**Larp4b La-related protein 4B, Mus musculus [Q6A0A2] (entries 1 to 156 of 312)**

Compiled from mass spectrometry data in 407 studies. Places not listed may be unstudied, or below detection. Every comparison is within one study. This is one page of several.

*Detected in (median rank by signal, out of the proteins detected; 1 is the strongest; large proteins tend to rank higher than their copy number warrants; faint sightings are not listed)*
mini-oocytes  #980 of 6000 (1 study)
full-grown oocytes  #860 of 3200 (2 studies, 740 to 980)
lymph node T cells  #1300 of 7000 (1 study)
BMA3.1A7 cells  #1300 of 5500 (1 study)
induced regulatory T cells  #1000 of 3800 (1 study)
MutuDC cells  #1400 of 6400 (1 study)
spinal cord neural stem cells  #1300 of 5400 (1 study)
Paneth cells (Mus musculus with Salmonella enterica)  #1200 of 4600 (1 study)
oocytes  #1100 of 3600 (4 studies, 890 to 1300)
Paneth cells  #1200 of 4600 (1 study)
bone marrow  #1700 of 7600 (2 studies, 1500 to 1800)
ML-1 cells  #1600 of 7000 (1 study)
LLC cells  #1500 of 5500 (1 study)
Neuro-2a cells  #1700 of 6900 (3 studies, 1200 to 2100)
blood progenitor cells  #1800 of 8300 (1 study)
podocytes  #1800 of 7400 (1 study)
leukemia stem cells  #1600 of 6100 (2 studies, 1600 to 1700)
embryo head  #1900 of 7400 (1 study)
osteoclasts  #1300 of 3400 (1 study)
neocortex  #1600 of 5100 (1 study)
tenocytes  #1700 of 6200 (1 study)
forebrain excitatory neurons  #1500 of 4700 (1 study)
RAW264.7 cells  #1600 of 4900 (5 studies, 1200 to 1900)
mast cells  #1800 of 6600 (1 study)
hepatocytes  #1500 of 3900 (5 studies, 1100 to 2500)
BV-2 cells  #1800 of 6200 (3 studies, 1800 to 3400)
cytotoxic T cells  #1900 of 6600 (5 studies, 1600 to 2100)
γδT17 cells  #1800 of 6100 (1 study)
colon epithelium (Mus musculus with Citrobacter rodentium)  #1900 of 6300 (1 study)
E0771 cells  #1900 of 6000 (1 study)
Th17 cells  #1700 of 4600 (2 studies, 1500 to 1800)
B16-F10 cells  #2100 of 7400 (1 study)
Th2 cells  #2100 of 7200 (2 studies, 1900 to 2200)
renal proximal tubule cells  #1100 of 2000 (1 study)
cancer-associated fibroblasts  #1800 of 5500 (1 study)
B16 cells  #1900 of 5600 (1 study)
activated CD4+ T cells  #1700 of 4600 (2 studies, 1400 to 2000)
pancreatic cancer cells  #2100 of 7100 (1 study)
NCU10K cells  #1500 of 3600 (1 study)
spleen  #2300 of 8100 (7 studies, 1400 to 4800)
cortical neurons  #2000 of 5800 (6 studies, 1400 to 2800)
gonadal white adipocytes  #2300 of 7600 (1 study)
cortical neurons (Mus musculus with West Nile virus)  #1800 of 4800 (1 study)
bone marrow-derived macrophages  #2100 of 6200 (7 studies, 1600 to 3100)
MII oocytes  #1900 of 5200 (3 studies, 1400 to 2100)
fibroblasts  #2100 of 6400 (2 studies, 1900 to 2400)
T cells  #2200 of 6800 (2 studies, 1700 to 2700)
intestinal organoids  #1800 of 4600 (3 studies, 1800 to 2600)
IMG microglial cells  #2400 of 7700 (2 studies, 2000 to 2700)
pancreatic cancer organoids  #1900 of 5100 (1 study)
small intestine  #2100 of 6000 (2 studies, 1600 to 2600)
bEnd.3 cells  #2000 of 5300 (2 studies)
CD8+ T cells  #2200 of 6600 (13 studies, middle half 1700 to 2700)
neuroblastoma tumor  #2500 of 8200 (2 studies, 2200 to 2800)
blastocyst  #1800 of 4400 (3 studies, 1800 to 2300)
pre-B cells  #1500 of 3100 (1 study)
immortalized macrophages  #2000 of 4900 (1 study)
immortalized bone marrow-derived macrophages  #1900 of 4400 (5 studies, 1500 to 2000)
muscle stem cells  #2200 of 5900 (2 studies, 2100 to 2200)
embryo  #2100 of 5400 (2 studies, 2000 to 2200)
hepatoma cells  #2700 of 8600 (1 study)
pluripotent stem cells  #2400 of 7000 (1 study)
colon  #2600 of 8200 (4 studies, 2400 to 3700)
mammary tumor cells  #1500 of 2700 (1 study)
fetal liver HSPCs  #1700 of 3300 (1 study)
hematopoietic progenitor cells  #2400 of 6600 (1 study)
AML12 cells  #2200 of 5800 (2 studies, 1900 to 2600)
activated B cells  #2600 of 7800 (2 studies, 2000 to 3200)
activated splenocytes  #2100 of 5000 (1 study)
ileum  #2300 of 6100 (1 study)
J774A.1 cells  #2300 of 5900 (1 study)
reticulocytes  #1300 of 2000 (1 study)
skin fibroblasts  #2200 of 5400 (1 study)
pancreatic islets  #2500 of 7200 (4 studies, 2100 to 3000)
posterior presomitic mesoderm  #2600 of 7400 (1 study)
lens  #1700 of 3200 (1 study)
C2C12 cells  #2400 of 6100 (2 studies, 2300 to 2500)
pancreas  #2700 of 7400 (2 studies, 2300 to 3100)
T-cell blasts  #2000 of 4100 (1 study)
somites  #2700 of 7500 (1 study)
anterior presomitic mesoderm  #2700 of 7500 (1 study)
LM3 cells  #2400 of 5800 (1 study)
head  #2400 of 5800 (1 study)
preCFU-E bone marrow progenitors  #2100 of 4400 (1 study)
1-cell embryo  #1600 of 2500 (1 study)
proximal colon  #2400 of 5900 (1 study)
cultured microglia  #2600 of 7000 (1 study)
NIH-3T3 cells  #2300 of 5300 (6 studies, 1900 to 3300)
spinal cord stem cell cultures  #2200 of 4900 (1 study)
primary hepatocytes  #2200 of 4900 (2 studies, 1600 to 2800)
colon epithelial cells  #2400 of 5800 (4 studies, 1700 to 3000)
intestine  #2800 of 7600 (3 studies, 1600 to 3200)
macrophages  #2400 of 5500 (2 studies, 2200 to 2600)
paw skin  #2700 of 6900 (2 studies, 2300 to 3100)
femur  #2600 of 6200 (1 study)
alveolar type 2 cells  #2000 of 3700 (1 study)
Ba/F3 cells  #2400 of 5300 (2 studies, 1400 to 3300)
bone marrow neutrophils  #2100 of 4100 (2 studies, 2000 to 2200)
neural stem cells  #2100 of 4000 (3 studies, 1600 to 2600)
bone marrow monocytes  #2100 of 4100 (1 study)
large intestine  #2800 of 7300 (1 study)
intestinal crypts  #2000 of 3800 (2 studies, 1800 to 2300)
distal colon  #2600 of 6000 (1 study)
primary neurons  #3200 of 9200 (1 study)
hippocampal neurons  #2900 of 7300 (2 studies, 2700 to 3100)
AML cells  #2500 of 5600 (1 study)
embryonic fibroblasts  #2700 of 6400 (19 studies, middle half 2300 to 3000)
embryonic stem cells  #2400 of 5100 (20 studies, middle half 2100 to 2700)
small cell lung cancer cells  #2600 of 5700 (1 study)
B cells  #2800 of 6800 (2 studies, 2200 to 3500)
Hoxb8 progenitor cells  #2400 of 4800 (1 study)
liver  #2500 of 5400 (57 studies, middle half 1900 to 2900)
kidney medullary cells  #2200 of 4200 (1 study)
late 1-cell embryo  #2500 of 5200 (2 studies, 2300 to 2800)
Hoxb8-derived macrophages  #2500 of 5100 (2 studies, 2300 to 2800)
bone marrow pro/pre-B cells  #2300 of 4200 (1 study)
testis  #3300 of 8400 (3 studies, 3300 to 4100)
heart  #2500 of 4800 (11 studies, middle half 2200 to 3000)
CD4+ T cells  #3000 of 7100 (6 studies, 2400 to 3600)
Hepa 1-6 cells  #2800 of 6100 (2 studies, 2300 to 3300)
retina  #2800 of 6000 (4 studies, 270 to 3600)
pancreatic epithelial cells  #2700 of 5400 (1 study)
heart left ventricle  #2600 of 5100 (2 studies, 2400 to 2900)
dorsal root ganglion  #3300 of 7900 (3 studies, 2800 to 3500)
pelvis  #2900 of 6100 (1 study)
mIMCD-3 cells  #2700 of 5100 (2 studies, 2400 to 3000)
round spermatids  #3100 of 7000 (1 study)
muscle-tendon junction  #2200 of 3400 (1 study)
natural killer cells  #2600 of 4600 (2 studies, 2300 to 2900)
lineage-negative bone marrow cells  #2400 of 4000 (1 study)
striatum  #3600 of 8800 (1 study)
preMegE bone marrow progenitors  #2500 of 4200 (1 study)
thymus  #3400 of 7900 (2 studies, 3000 to 3900)
forearm bone  #3100 of 6400 (1 study)
MEF cells  #2800 of 5100 (1 study)
iKras PDAC cells  #2800 of 5100 (1 study)
glomerulus  #3100 of 6300 (3 studies, 3100 to 4000)
skeletal muscle  #2500 of 3800 (3 studies, 2300 to 3000)
astrocytes  #3300 of 6800 (2 studies, 2600 to 4100)
alveolar macrophages  #2600 of 4000 (1 study)
ovary  #3600 of 7900 (1 study)
retinal progenitor cells  #2800 of 4700 (1 study)
peritoneal macrophages  #3400 of 6800 (1 study)
cerebral cortex  #3400 of 6900 (6 studies, 2500 to 4200)
Hoxb8-derived neutrophils  #2600 of 3900 (1 study)
primary myoblasts  #2900 of 5000 (2 studies, 2900 to 3000)
CGR8 cells  #3200 of 6000 (1 study)
liver sinusoidal endothelial cells  #3300 of 6500 (1 study)
lung  #3400 of 6600 (9 studies, middle half 3100 to 3900)
cardiac outflow tract  #3300 of 6200 (1 study)
naive CD4+ T cells  #2700 of 4200 (2 studies, 2600 to 2800)
stomach  #3600 of 7700 (3 studies, 2600 to 4100)
cultured hippocampal neurons  #2800 of 4400 (1 study)
submandibular gland  #2600 of 3900 (1 study)
Pfa1 cells  #2700 of 4100 (1 study)
colon (Mus musculus with Citrobacter rodentium)  #2900 of 4700 (1 study)